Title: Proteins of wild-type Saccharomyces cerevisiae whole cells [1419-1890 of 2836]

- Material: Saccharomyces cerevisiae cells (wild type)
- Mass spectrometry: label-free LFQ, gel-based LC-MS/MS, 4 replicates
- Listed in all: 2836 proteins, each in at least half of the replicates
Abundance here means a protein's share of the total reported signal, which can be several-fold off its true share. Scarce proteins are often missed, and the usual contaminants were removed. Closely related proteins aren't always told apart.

CTF4 (DNA polymerase alpha-binding protein): 41 ppm; OCH1 (Initiation-specific alpha-1,6-mannosyltransferase): 41 ppm; SEH1 (Nucleoporin SEH1): 41 ppm; HEL2 (E3 ubiquitin-protein ligase HEL2): 41 ppm; KTI12 (Protein KTI12): 41 ppm; COX6 (Cytochrome c oxidase subunit 6, mitochondrial): 41 ppm; RSC58 (Chromatin structure-remodeling complex protein RSC58): 41 ppm; CYB5 (Cytochrome b5): 41 ppm; RTT106 (Histone chaperone RTT106): 40 ppm; TCD2 (tRNA threonylcarbamoyladenosine dehydratase 2): 40 ppm.
BOS1 (Protein transport protein BOS1): 40 ppm; SHE3 (SWI5-dependent HO expression protein 3): 40 ppm; MDR1 (GTPase-activating protein GYP2): 40 ppm; GAD1 (Glutamate decarboxylase): 40 ppm; NFU1 (NifU-like protein, mitochondrial): 40 ppm; GIM3 (Prefoldin subunit 4): 40 ppm; PAN3 (PAN2-PAN3 deadenylation complex subunit PAN3): 40 ppm; CAK1 (Serine/threonine-protein kinase CAK1): 40 ppm; SMD2 (Small nuclear ribonucleoprotein Sm D2): 40 ppm; GGC1 (Mitochondrial GTP/GDP carrier protein 1): 40 ppm.
NAM9 (Small ribosomal subunit protein uS4m): 40 ppm; TRM732 (tRNA (32-2'-O)-methyltransferase regulator TRM732): 40 ppm; SFB2 (SED5-binding protein 2): 40 ppm; NUC1 (Mitochondrial nuclease): 40 ppm; MDJ1 (DnaJ homolog 1, mitochondrial): 39 ppm; UBA4 (Adenylyltransferase and sulfurtransferase UBA4): 39 ppm; TYW3 (tRNA wybutosine-synthesizing protein 3): 39 ppm; TAF5 (SAGA complex/transcription factor TFIID complex subunit TAF5): 39 ppm; ERP2 (Protein ERP2): 39 ppm; GPT2 (Glycerol-3-phosphate O-acyltransferase 2): 39 ppm.
NPL6 (Chromatin structure-remodeling complex subunit RSC7): 39 ppm; EFG1 (rRNA-processing protein EFG1): 39 ppm; PFF1 (Vacuolar membrane protease): 39 ppm; CKB1 (Casein kinase II subunit beta): 39 ppm; ALG2 (Alpha-1,3/1,6-mannosyltransferase ALG2): 39 ppm; HRR25 (Casein kinase I homolog HRR25): 39 ppm; CYC1 (Cytochrome c isoform 1): 39 ppm; DPH6 (Diphthine--ammonia ligase): 39 ppm; OSM1 (Fumarate reductase 2): 39 ppm; SAP190 (SIT4-associating protein SAP190): 39 ppm.
RDL1 (Thiosulfate:glutathione sulfurtransferase): 38 ppm; KEX1 (Pheromone-processing carboxypeptidase KEX1): 38 ppm; RRP9 (Ribosomal RNA-processing protein 9): 38 ppm; HRB1 (Serine/arginine (SR)-type shuttling mRNA binding protein HRB1): 38 ppm; SRP21 (Signal recognition particle subunit SRP21): 38 ppm; SGM1 (Protein SGM1): 38 ppm; PMC1 (Calcium-transporting ATPase 2): 38 ppm; NTA1 (Protein N-terminal amidase): 38 ppm; NUP170 (Nucleoporin NUP170): 38 ppm; HOC1 (Putative glycosyltransferase HOC1): 38 ppm.
GCD7 (Translation initiation factor eIF2B subunit beta): 38 ppm; ARP5 (Actin-related protein 5): 38 ppm; TY1B-MR2 (Transposon Ty1-MR2 Gag-Pol polyprotein): 38 ppm; YGP1 (Protein YGP1): 38 ppm; GRX3 (Monothiol glutaredoxin-3): 38 ppm; GOR1 (Glyoxylate reductase 1): 38 ppm; ECM16 (Probable ATP-dependent RNA helicase DHR1): 38 ppm; REH1 (Cytoplasmic 60S subunit biogenesis factor REH1): 38 ppm; YHR112C (Uncharacterized trans-sulfuration enzyme YHR112C): 38 ppm; YLR287C (Uncharacterized protein YLR287C): 38 ppm.
ARP4 (Actin-related protein 4): 38 ppm; RFC4 (Replication factor C subunit 4): 38 ppm; RPA12 (DNA-directed RNA polymerase I subunit RPA12): 37 ppm; YPK1 (Serine/threonine-protein kinase YPK1): 37 ppm; RDI1 (Rho GDP-dissociation inhibitor): 37 ppm; PRI1 (DNA primase small subunit): 37 ppm; IES6 (Chromatin-remodeling complex subunit IES6): 37 ppm; TRZ1 (Ribonuclease Z): 37 ppm; CAB4 (Phosphopantetheine adenylyltransferase): 37 ppm; CPR7 (Peptidyl-prolyl cis-trans isomerase CYP7): 37 ppm.
APD1 (Actin patches distal protein 1): 37 ppm; RBD2 (Rhomboid-type serine protease 2): 37 ppm; HXT2 (High-affinity glucose transporter HXT2): 37 ppm; ESF2 (Pre-rRNA-processing protein ESF2): 37 ppm; RBL2 (Tubulin-specific chaperone A): 36 ppm; MRPS8 (Small ribosomal subunit protein uS8m): 36 ppm; RFC1 (Replication factor C subunit 1): 36 ppm; SIN4 (Mediator of RNA polymerase II transcription subunit 16): 36 ppm; NUT1 (Mediator of RNA polymerase II transcription subunit 5): 36 ppm; KRI1 (Protein KRI1): 36 ppm.
BDF1 (Bromodomain-containing factor 1): 36 ppm; ATP25 (ATPase synthesis protein 25, mitochondrial): 36 ppm; GCN3 (Translation initiation factor eIF2B subunit alpha): 36 ppm; RCL1 (rRNA processing protein RCL1): 36 ppm; EHD3 (Small ribosomal subunit protein mS47): 36 ppm; HRK1 (Serine/threonine-protein kinase HRK1): 36 ppm; MRPS35 (Small ribosomal subunit protein mS45): 36 ppm; ARL1 (ADP-ribosylation factor-like protein 1): 36 ppm; TY2B-DR2/TY2B-F/TY2B-GR2/… (Transposon Ty2-DR2 Gag-Pol polyprotein): 36 ppm; DCP1 (mRNA-decapping enzyme subunit 1): 36 ppm.
EMP70 (Transmembrane 9 superfamily member 1): 36 ppm; PIB2 (Glutamine sensor PIB2): 36 ppm; YKL100C (Probable intramembrane protease YKL100C): 36 ppm; RGD2 (Rho-GTPase-activating protein RGD2): 36 ppm; SEC72 (Translocation protein SEC72): 35 ppm; BI4 (Intron-encoded RNA maturase bI4): 35 ppm, seen in 2 of 4; MRP13 (Small ribosomal subunit protein mS27): 35 ppm; RIM20 (pH-response regulator protein palA/RIM20): 35 ppm, seen in 3 of 4; CKB2 (Casein kinase II subunit beta'): 35 ppm; PRP19 (Pre-mRNA-processing factor 19): 35 ppm.
REG1 (Resistance to glucose repression protein 1): 35 ppm; RAD23 (UV excision repair protein RAD23): 35 ppm; YOR131C (Uncharacterized hydrolase YOR131C): 35 ppm; UBX4 (UBX domain-containing protein 4): 35 ppm; ROK1 (ATP-dependent RNA helicase ROK1): 35 ppm; FRA1 (Putative Xaa-Pro aminopeptidase FRA1): 35 ppm; SEC2 (Rab guanine nucleotide exchange factor SEC2): 35 ppm; PWP2 (Periodic tryptophan protein 2): 35 ppm; RPA34 (DNA-directed RNA polymerase I subunit RPA34): 35 ppm; OSH2 (Oxysterol-binding protein homolog 2): 35 ppm.
RRP45 (Exosome complex component RRP45): 34 ppm; NUP85 (Nucleoporin NUP85): 34 ppm; RTT10 (tRNA (34-2'-O)-methyltransferase regulator RTT10): 34 ppm; SWH1 (Oxysterol-binding protein homolog 1): 34 ppm; NOC4 (Nucleolar complex protein 4): 34 ppm; BET3 (Trafficking protein particle complex subunit BET3): 34 ppm; RRP17 (Ribosomal RNA-processing protein 17): 34 ppm; PHO5 (Repressible acid phosphatase): 34 ppm; NUP82 (Nucleoporin NUP82): 34 ppm; OAC1 (Mitochondrial oxaloacetate transport protein): 34 ppm.
TMA17 (Translation machinery-associated protein 17): 34 ppm; YRA2 (RNA annealing protein YRA2): 34 ppm; INO80 (Chromatin-remodeling ATPase INO80): 33 ppm; EMC4 (ER membrane protein complex subunit 4): 33 ppm; SSQ1 (Iron-sulfur cluster biogenesis chaperone, mitochondrial): 33 ppm; SNQ2 (Protein SNQ2): 33 ppm; KCS1 (Inositol hexakisphosphate kinase 1): 33 ppm; KRE5 (Killer toxin-resistance protein 5): 33 ppm; VPS21 (Vacuolar protein sorting-associated protein 21): 33 ppm; DOP1 (Protein DOP1): 33 ppm.
RPD3 (Histone deacetylase RPD3): 33 ppm; MNP1 (Large ribosomal subunit protein bL12m): 33 ppm; MRPS9 (Small ribosomal subunit protein uS9m): 33 ppm; ARG5,6 (Protein ARG5,6, mitochondrial): 33 ppm; VRG4 (GDP-mannose transporter 1): 33 ppm; UTP15 (U3 small nucleolar RNA-associated protein 15): 33 ppm; SST2 (Protein SST2): 32 ppm; RRS1 (Regulator of ribosome biosynthesis): 32 ppm; EDC3 (Enhancer of mRNA-decapping protein 3): 32 ppm; SMM1 (tRNA-dihydrouridine(20) synthase [NAD(P)+]): 32 ppm.
PBS2 (MAP kinase kinase PBS2): 32 ppm; SLT2 (Mitogen-activated protein kinase SLT2/MPK1): 32 ppm; RLF2 (Chromatin assembly factor 1 subunit A): 32 ppm; MIC60 (MICOS complex subunit MIC60): 32 ppm; ACB1 (Acyl-CoA-binding protein): 32 ppm; HCA4 (ATP-dependent RNA helicase HCA4): 32 ppm; DUS1 (tRNA-dihydrouridine(16/17) synthase [NAD(P)(+)]): 32 ppm; YDR061W (Uncharacterized ABC transporter ATP-binding protein YDR061W): 32 ppm; MRP1 (Small ribosomal subunit protein mS43): 32 ppm; UTP6 (U3 small nucleolar RNA-associated protein 6): 32 ppm.
CDC55 (Protein phosphatase PP2A regulatory subunit B): 32 ppm; ERG25 (C-4 methylsterol oxidase ERG25): 32 ppm; SEC8 (Exocyst complex component SEC8): 32 ppm; HAT1 (Histone acetyltransferase type B catalytic subunit): 32 ppm; LOS1 (Exportin-T): 32 ppm; POL1 (DNA polymerase alpha catalytic subunit A): 32 ppm; ENA1/ENA2/ENA5 (Sodium/potassium exporting P-type ATPase 1): 32 ppm; BRR2 (Pre-mRNA-splicing helicase BRR2): 32 ppm; RKM1 (Ribosomal lysine N-methyltransferase 1): 32 ppm; EMP24 (Endosomal protein P24B): 32 ppm.
YBR242W (5'-deoxynucleotidase YBR242W): 31 ppm; MRP51 (Small ribosomal subunit protein bS1m): 31 ppm; RTS1 (Serine/threonine-protein phosphatase 2A 56 kDa regulatory subunit delta isoform): 31 ppm; MYO1 (Myosin-1): 31 ppm; SDH1 (Succinate dehydrogenase [ubiquinone] flavoprotein subunit, mitochondrial): 31 ppm; VPS27 (Vacuolar protein sorting-associated protein 27): 31 ppm; SCP1 (Transgelin): 31 ppm; ADD66 (Proteasome assembly chaperone 2): 31 ppm; DSD1 (D-serine dehydratase): 31 ppm; OM45 (Mitochondrial outer membrane protein OM45): 31 ppm.
SUB1 (RNA polymerase II transcriptional coactivator SUB1): 31 ppm; POM33 (Pore membrane protein of 33 kDa): 31 ppm; KAP122 (Importin beta-like protein KAP122): 31 ppm; IPI1 (Pre-rRNA-processing protein IPI1): 31 ppm; PAM18 (Mitochondrial import inner membrane translocase subunit TIM14): 31 ppm; NUP100 (Nucleoporin NUP100/NSP100): 31 ppm; ALG12 (Dol-P-Man:Man(7)GlcNAc(2)-PP-Dol alpha-1,6-mannosyltransferase): 31 ppm; RMT2 (Protein arginine N-methyltransferase 2): 31 ppm; MPM1 (Mitochondrial peculiar membrane protein 1): 31 ppm; DBP6 (ATP-dependent RNA helicase DBP6): 31 ppm.
HPM1 (Histidine protein methyltransferase 1): 31 ppm; SIS2 (Phosphopantothenoylcysteine decarboxylase subunit SIS2): 31 ppm; ADP1 (Probable ATP-dependent permease): 31 ppm; PTI1 (Protein PTI1): 31 ppm; LRP1 (Exosome complex protein LRP1): 31 ppm; DID4 (DOA4-independent degradation protein 4): 30 ppm; DOT5 (Peroxiredoxin DOT5): 30 ppm; NVJ2 (Nucleus-vacuole junction protein 2): 30 ppm; GSY1 (Glycogen [starch] synthase isoform 1): 30 ppm; NPY1 (NAD-capped RNA hydrolase NPY1): 30 ppm.
CKA1 (Casein kinase II subunit alpha): 30 ppm; NSA1 (Ribosome biogenesis protein NSA1): 30 ppm; MDM20 (N-terminal acetyltransferase B complex subunit MDM20): 30 ppm; GPI17 (GPI transamidase component GPI17): 30 ppm; MCT1 (Malonyl CoA-acyl carrier protein transacylase, mitochondrial): 30 ppm; SCH9 (Serine/threonine-protein kinase SCH9): 30 ppm; SWD2 (COMPASS component SWD2): 30 ppm; RPA14 (DNA-directed RNA polymerase I subunit RPA14): 30 ppm; RPB3 (DNA-directed RNA polymerase II subunit RPB3): 30 ppm; LEC1 (PX domain-containing protein LEC1): 30 ppm.
ATG42 (Vacuolar serine-type carboxypeptidase ATG42): 30 ppm; CNA1 (Serine/threonine-protein phosphatase 2B catalytic subunit A1): 30 ppm; YJR096W (Uncharacterized oxidoreductase YJR096W): 30 ppm; ECM32 (Putative ATP-dependent RNA helicase ECM32): 30 ppm; PIS1 (CDP-diacylglycerol--inositol 3-phosphatidyltransferase): 30 ppm; UBX7 (UBX domain-containing protein 7): 30 ppm; SUC2 (Invertase 2): 30 ppm; YNL040W (Putative alanyl-tRNA editing protein alaX): 29 ppm; YHI9 (Uncharacterized isomerase YHI9): 29 ppm; SEC65 (Signal recognition particle subunit SEC65): 29 ppm.
ARP8 (Actin-like protein ARP8): 29 ppm; ELP4 (Elongator complex protein 4): 29 ppm; MRPL35 (Large ribosomal subunit protein mL38): 29 ppm; GPM3 (Phosphoglycerate mutase 3): 29 ppm; RRP4 (Exosome complex component RRP4): 29 ppm; OST1 (Dolichyl-diphosphooligosaccharide--protein glycosyltransferase subunit 1): 29 ppm; GNT1 (Glucose N-acetyltransferase 1): 29 ppm; GIM4 (Prefoldin subunit 2): 29 ppm; ZNG1 (Zinc-regulated GTPase metalloprotein activator 1): 29 ppm; YCR016W (Uncharacterized protein YCR016W): 29 ppm.
STU2 (Protein STU2): 29 ppm; COQ1 (Hexaprenyl pyrophosphate synthase, mitochondrial): 29 ppm; CDC9 (DNA ligase 1): 29 ppm; ATP15 (ATP synthase subunit epsilon, mitochondrial): 29 ppm; GNA1 (Glucosamine 6-phosphate N-acetyltransferase): 29 ppm; LAA1 (AP-1 accessory protein LAA1): 29 ppm; SEC20 (Protein transport protein SEC20): 29 ppm; CDC8 (Thymidylate kinase): 29 ppm; YET1 (Endoplasmic reticulum transmembrane protein 1): 29 ppm; HSM3 (DNA mismatch repair protein HSM3): 29 ppm.
NUP116 (Nucleoporin NUP116/NSP116): 29 ppm; SOF1 (Protein SOF1): 28 ppm; YGR250C (Uncharacterized RNA-binding protein YGR250C): 28 ppm; UTP11 (U3 small nucleolar RNA-associated protein 11): 28 ppm; PEX11 (Peroxisomal membrane protein PMP27): 28 ppm; YCK2 (Casein kinase I homolog 2): 28 ppm; RIB5 (Riboflavin synthase): 28 ppm; VPH2 (Vacuolar ATPase assembly integral membrane protein VPH2): 28 ppm; SPE4 (Spermine synthase SPE4): 28 ppm; SAS10 (Something about silencing protein 10): 28 ppm.
TPK1 (cAMP-dependent protein kinase type 1): 28 ppm; RIM11 (Serine/threonine-protein kinase RIM11/MSD1): 28 ppm; MRP20 (Large ribosomal subunit protein uL23m): 28 ppm; VMS1 (tRNA endonuclease VMS1): 28 ppm; YFR016C (Uncharacterized protein YFR016C): 28 ppm; RNH70 (RNA exonuclease 1): 28 ppm; ARP7 (Actin-related protein 7): 28 ppm; PDC6 (Pyruvate decarboxylase isozyme 3): 28 ppm; TIM13 (Mitochondrial import inner membrane translocase subunit TIM13): 27 ppm; RGR1 (Mediator of RNA polymerase II transcription subunit 14): 27 ppm.
TBF1 (Protein TBF1): 27 ppm; UBX2 (UBX domain-containing protein 2): 27 ppm; WHI2 (Growth regulation protein): 27 ppm; VPS29 (Vacuolar protein sorting-associated protein 29): 27 ppm; YMR209C (Uncharacterized protein YMR209C): 27 ppm; RSM28 (Small ribosomal subunit protein mS46): 27 ppm; SSP120 (Protein SSP120): 27 ppm; XKS1 (Xylulose kinase): 27 ppm; VPS5 (Vacuolar protein sorting-associated protein 5): 27 ppm; ATP18 (ATP synthase subunit J, mitochondrial): 27 ppm, seen in 3 of 4.
FOL3 (Dihydrofolate synthetase): 27 ppm; DOM34 (Protein DOM34): 27 ppm; MRPL13 (Large ribosomal subunit protein mL50): 27 ppm; RRP3 (ATP-dependent rRNA helicase RRP3): 27 ppm; RPC37 (DNA-directed RNA polymerase III subunit RPC5): 27 ppm; BZZ1 (Protein BZZ1): 27 ppm; TPK2 (cAMP-dependent protein kinase type 2): 27 ppm; FSH3 (Family of serine hydrolases 3): 27 ppm; ITC1 (Imitation switch two complex protein 1): 27 ppm; TRP1 (N-(5'-phosphoribosyl)anthranilate isomerase): 26 ppm, seen in 3 of 4.
PPH22/PPH21 (Serine/threonine-protein phosphatase PP2A-2 catalytic subunit): 26 ppm; ATP20 (ATP synthase subunit g, mitochondrial): 26 ppm; MRPL7 (Large ribosomal subunit protein uL5m): 26 ppm; CGR1 (rRNA-processing protein CGR1): 26 ppm; MRP4 (Small ribosomal subunit protein uS2m): 26 ppm; ALE1 (Lysophospholipid acyltransferase): 26 ppm; YPP1 (Cargo-transport protein YPP1): 26 ppm; RMD9 (RNA-binding protein RMD9, mitochondrial): 26 ppm; XPT1 (Xanthine phosphoribosyltransferase 1): 26 ppm; CMS1 (Protein CMS1): 26 ppm.
NOP6 (Nucleolar protein 6): 26 ppm; LEO1 (RNA polymerase-associated protein LEO1): 26 ppm; CAB1 (Pantothenate kinase CAB1): 26 ppm; HPR1 (THO complex subunit HPR1): 26 ppm; BUD23 (18S rRNA (guanine(1575)-N(7))-methyltransferase): 26 ppm; MCM5 (Minichromosome maintenance protein 5): 26 ppm; KEL3 (Kelch repeat-containing protein 3): 26 ppm; MON2 (Protein MON2): 26 ppm; TAF4 (Transcription initiation factor TFIID subunit 4): 26 ppm; ECM15 (UPF0045 protein ECM15): 26 ppm.
VPS75 (Vacuolar protein sorting-associated protein 75): 26 ppm; RSC2 (Chromatin structure-remodeling complex subunit RSC2): 26 ppm; PAR32 (Protein PAR32): 26 ppm; VPS17 (Vacuolar protein sorting-associated protein 17): 26 ppm; UTP14 (U3 small nucleolar RNA-associated protein 14): 26 ppm; MAK16 (Protein MAK16): 26 ppm; VBA4 (Vacuolar basic amino acid transporter 4): 26 ppm; KAP120 (Importin beta-like protein KAP120): 26 ppm; GET1 (Golgi to ER traffic protein 1): 26 ppm; DPH1 (2-(3-amino-3-carboxypropyl)histidine synthase subunit 1): 26 ppm.
DRS2 (Phospholipid-transporting ATPase DRS2): 26 ppm; UGA2 (Succinate-semialdehyde dehydrogenase [NADP(+)]): 26 ppm; DAP1 (Damage response protein 1): 25 ppm; MRP7 (Large ribosomal subunit protein bL27m): 25 ppm; HIS2 (Histidinol-phosphatase): 25 ppm; CSL4 (Exosome complex component CSL4): 25 ppm; RKR1 (E3 ubiquitin-protein ligase listerin): 25 ppm; HEH2 (Inner nuclear membrane protein HEH2): 25 ppm, seen in 3 of 4; SYH1 (SMY2 homolog 2): 25 ppm; TOS1 (Probable circularly permuted 1,3-beta-glucanase TOS1): 25 ppm, seen in 3 of 4.
SGN1 (RNA-binding protein SGN1): 25 ppm; RIO2 (Serine/threonine-protein kinase RIO2): 25 ppm; YIL108W (Putative zinc metalloproteinase YIL108W): 25 ppm; AIM41 (Altered inheritance of mitochondria protein 41, mitochondrial): 25 ppm; COX9 (Cytochrome c oxidase subunit 9, mitochondrial): 25 ppm; MRPL23 (Large ribosomal subunit protein uL13m): 25 ppm; DOT6 (Transcriptional regulatory protein DOT6): 25 ppm; PEX30 (Peroxisomal membrane protein PEX30): 25 ppm; LSM12 (Protein LSM12): 25 ppm; ESF1 (Pre-rRNA-processing protein ESF1): 25 ppm.
DLD1 (D-lactate dehydrogenase [cytochrome] 1, mitochondrial): 25 ppm; UFD1 (Ubiquitin fusion degradation protein 1): 24 ppm; AAT1 (Aspartate aminotransferase, mitochondrial): 24 ppm; GAS3 (Probable 1,3-beta-glucanosyltransferase GAS3): 24 ppm; NNR1 (NAD(P)H-hydrate epimerase): 24 ppm; PPA2 (Inorganic pyrophosphatase, mitochondrial): 24 ppm; SPT7 (SAGA complex subunit SPT7): 24 ppm; YTA7 (ATPase histone chaperone YTA7): 24 ppm; REP2 (Partitioning protein REP2): 24 ppm; YKL069W (Free methionine-R-sulfoxide reductase): 24 ppm.
PDR17 (Phosphatidylinositol transfer protein PDR17): 24 ppm; DSL1 (Protein transport protein DSL1): 24 ppm; MSH6 (DNA mismatch repair protein MSH6): 24 ppm; NRK1 (Nicotinamide riboside kinase): 24 ppm; SPC3 (Signal peptidase complex subunit 3): 24 ppm; GOS1 (Golgi SNAP receptor complex member 1): 24 ppm; SEC12 (Guanine nucleotide-exchange factor SEC12): 24 ppm; OST2 (Dolichyl-diphosphooligosaccharide--protein glycosyltransferase subunit OST2): 24 ppm; MNS1 (Endoplasmic reticulum mannosyl-oligosaccharide 1,2-alpha-mannosidase): 24 ppm; SMY1 (Kinesin-related protein SMY1): 24 ppm.
UNG1 (Uracil-DNA glycosylase): 24 ppm; SEC39 (Protein transport protein SEC39): 24 ppm; YER010C (4-hydroxy-4-methyl-2-oxoglutarate aldolase): 24 ppm; PTA1 (Pre-tRNA-processing protein PTA1): 24 ppm; BNA1 (3-hydroxyanthranilate 3,4-dioxygenase): 24 ppm; SSM4 (ERAD-associated E3 ubiquitin-protein ligase DOA10): 24 ppm; SDS23 (Protein SDS23): 24 ppm, seen in 3 of 4; TAF6 (SAGA complex/transcription factor TFIID complex subunit TAF6): 24 ppm; PTM1 (Membrane protein PTM1): 24 ppm; NUP120 (Nucleoporin NUP120): 24 ppm.
GCD10 (tRNA (adenine(58)-N(1))-methyltransferase non-catalytic subunit TRM6): 24 ppm; DNF1 (Phospholipid-transporting ATPase DNF1): 23 ppm; SEN1 (Helicase SEN1): 23 ppm; SYO1 (Synchronized import protein 1): 23 ppm; PCF11 (Protein PCF11): 23 ppm; ABD1 (mRNA cap guanine-N(7) methyltransferase): 23 ppm; HSE1 (Class E vacuolar protein-sorting machinery protein HSE1): 23 ppm; CBP6 (Cytochrome B pre-mRNA-processing protein 6): 23 ppm; SED4 (Putative guanine nucleotide-exchange factor SED4): 23 ppm; MIC19 (MICOS complex subunit MIC19): 23 ppm.
RPN13 (26S proteasome regulatory subunit RPN13): 23 ppm; YPR147C (Lipid droplet-associated triacylglycerol lipase): 23 ppm; YGL185C (Putative 2-hydroxyacid dehydrogenase YGL185C): 23 ppm; FKH1 (Fork head protein homolog 1): 23 ppm; YPR114W (Uncharacterized TLC domain-containing protein YPR114W): 23 ppm; POM34 (Nucleoporin POM34): 23 ppm; TGL1 (Sterol esterase TGL1): 23 ppm; YEH2 (Sterol esterase 2): 23 ppm; SKN7 (Transcription factor SKN7): 23 ppm; ALG9 (Alpha-1,2-mannosyltransferase ALG9): 23 ppm.
SGT1 (Protein SGT1): 23 ppm; QCR6 (Cytochrome b-c1 complex subunit 6, mitochondrial): 23 ppm; RPF1 (Ribosome production factor 1): 23 ppm; GCD14 (tRNA (adenine(58)-N(1))-methyltransferase catalytic subunit TRM61): 23 ppm; MRPS17 (Small ribosomal subunit protein uS17m): 23 ppm; TSR3 (18S rRNA aminocarboxypropyltransferase): 23 ppm; FET5 (Iron transport multicopper oxidase FET5): 23 ppm; ANT1 (Peroxisomal adenine nucleotide transporter 1): 23 ppm; BNA4 (Kynurenine 3-monooxygenase): 23 ppm; PDC5 (Pyruvate decarboxylase isozyme 2): 23 ppm.
SUA5 (Threonylcarbamoyl-AMP synthase): 23 ppm; RUP1 (UBA domain-containing protein RUP1): 23 ppm; GLC3 (1,4-alpha-glucan-branching enzyme): 23 ppm; NUP84 (Nucleoporin NUP84): 23 ppm; BUD32 (EKC/KEOPS complex subunit BUD32): 23 ppm; HAT2 (Histone acetyltransferase type B subunit 2): 23 ppm; IES1 (Ino eighty subunit 1): 23 ppm; MRPL17 (Large ribosomal subunit protein mL46): 23 ppm; OST3 (Dolichyl-diphosphooligosaccharide--protein glycosyltransferase subunit 3): 23 ppm; SIT4 (Serine/threonine-protein phosphatase PP1-1): 22 ppm.
DBP8 (ATP-dependent RNA helicase DBP8): 22 ppm; MET3 (Sulfate adenylyltransferase): 22 ppm; SRP40 (Suppressor protein SRP40): 22 ppm; NAM2 (Leucine--tRNA ligase, mitochondrial): 22 ppm; PCC1 (EKC/KEOPS complex subunit PCC1): 22 ppm; LSB5 (LAS seventeen-binding protein 5): 22 ppm; UTR1 (NAD(+) kinase): 22 ppm; YNL015W (PBI2 SGDID:S000004960, Chr XIV from 605384-605611, Genome Release 64-2-1, Verified ORF, Cytosolic inhibitor of vacuolar proteinase B (PRB1)): 22 ppm; URB2 (Nucleolar pre-ribosomal-associated protein 2): 22 ppm; HSP31 (Glutathione-independent glyoxalase HSP31): 22 ppm.
RPN14 (26S proteasome regulatory subunit RPN14): 22 ppm; SCW4 (Probable family 17 glucosidase SCW4): 22 ppm; ALG5 (Dolichyl-phosphate beta-glucosyltransferase): 22 ppm; TMA64 (Translation machinery-associated protein 64): 22 ppm; OST5 (Dolichyl-diphosphooligosaccharide--protein glycosyltransferase subunit OST5): 22 ppm; HRD3 (ERAD-associated E3 ubiquitin-protein ligase component HRD3): 22 ppm; IML2 (Inclusion body clearance protein IML2): 22 ppm; DFR1 (Dihydrofolate reductase): 22 ppm; IGO1 (mRNA stability protein IGO1): 22 ppm; IKI1 (Elongator complex protein 5): 22 ppm.
LSM2 (LSM complex subunit LSM2): 22 ppm; ICP55 (Intermediate cleaving peptidase 55): 22 ppm; TPM2 (Tropomyosin-2): 22 ppm; TMA7 (Translation machinery-associated protein 7): 22 ppm, seen in 3 of 4; VOA1 (V0 assembly protein 1): 22 ppm; MRPL15 (Large ribosomal subunit protein mL57): 21 ppm; YGL140C (Uncharacterized membrane protein YGL140C): 21 ppm; GYP6 (GTPase-activating protein GYP6): 21 ppm; LCB4 (Sphingoid long chain base kinase 4): 21 ppm; POS5 (NADH kinase POS5, mitochondrial): 21 ppm.
RSC6 (Chromatin structure-remodeling complex protein RSC6): 21 ppm; SAP185 (SIT4-associating protein SAP185): 21 ppm; MYO3 (Myosin-3): 21 ppm; VTC5 (Vacuole transporter chaperone complex subunit 5): 21 ppm; COA1 (Cytochrome c oxidase assembly factor 1): 21 ppm, seen in 3 of 4; MYO4 (Myosin-4): 21 ppm; VMA7 (V-type proton ATPase subunit F): 21 ppm, seen in 2 of 4; KAP114 (Importin subunit beta-5): 21 ppm; ATP14 (ATP synthase subunit H, mitochondrial): 21 ppm; BUD6 (Bud site selection protein 6): 21 ppm.
YCR051W (Ankyrin repeat-containing protein YCR051W): 21 ppm, seen in 3 of 4; GDE1 (Glycerophosphocholine phosphodiesterase GDE1): 21 ppm; MDH2 (Malate dehydrogenase, cytoplasmic): 21 ppm; HTZ1 (Histone H2A.Z): 21 ppm, seen in 3 of 4; MOT1 (TATA-binding protein-associated factor MOT1): 21 ppm; MCY1 (Putative mitochondrial cysteine synthase): 21 ppm; NEO1 (Phospholipid-transporting ATPase NEO1): 21 ppm; MIA40 (Mitochondrial intermembrane space import and assembly protein 40): 21 ppm; RTT103 (Regulator of Ty1 transposition protein 103): 21 ppm; RXT2 (Transcriptional regulatory protein RXT2): 21 ppm.
ALY1 (Arrestin-related trafficking adapter 6): 21 ppm, seen in 3 of 4; RAM2 (Protein farnesyltransferase/geranylgeranyltransferase type-1 subunit alpha): 21 ppm; HCS1 (DNA polymerase alpha-associated DNA helicase A): 21 ppm; RRP15 (Ribosomal RNA-processing protein 15): 21 ppm; UBP14 (Ubiquitin carboxyl-terminal hydrolase 14): 21 ppm; LIP1 (Ceramide synthase subunit LIP1): 21 ppm; CMC2 (COX assembly mitochondrial protein 2): 20 ppm; RIP1 (Cytochrome b-c1 complex subunit Rieske, mitochondrial): 20 ppm; MAD1 (Spindle assembly checkpoint component MAD1): 20 ppm; WHI3 (Protein WHI3): 20 ppm.
IRR1 (Cohesin subunit SCC3): 20 ppm; CWH43 (Protein CWH43): 20 ppm; SRB6 (Mediator of RNA polymerase II transcription subunit 22): 20 ppm; YCK3 (Casein kinase I homolog 3): 20 ppm; NMD5 (Nonsense-mediated mRNA decay protein 5): 20 ppm; KIN1 (Serine/threonine protein kinase KIN1): 20 ppm; MOT2 (General negative regulator of transcription subunit 4): 20 ppm; RSM26 (Small ribosomal subunit protein mS42): 20 ppm; COX4 (Cytochrome c oxidase subunit 4, mitochondrial): 20 ppm; PBA1 (Proteasome chaperone 1): 20 ppm.
SIL1 (Nucleotide exchange factor SIL1): 20 ppm; PNG1 (Peptide-N(4)-(N-acetyl-beta-glucosaminyl)asparagine amidase): 20 ppm; MRPL1 (Large ribosomal subunit protein uL1m): 20 ppm; URH1 (Uridine nucleosidase): 20 ppm; BUD27 (Bud site selection protein 27): 20 ppm; PMT4 (Dolichyl-phosphate-mannose--protein mannosyltransferase 4): 20 ppm; ENT2 (Epsin-2): 20 ppm; GPA1 (Guanine nucleotide-binding protein alpha-1 subunit): 20 ppm; UTR2 (Congo red hypersensitive protein 2): 20 ppm; YSH1 (Endoribonuclease YSH1): 20 ppm.
YML096W (Asparagine synthetase domain-containing protein YML096W): 20 ppm, seen in 3 of 4; YRB30 (Ran-specific GTPase-activating protein 30): 20 ppm.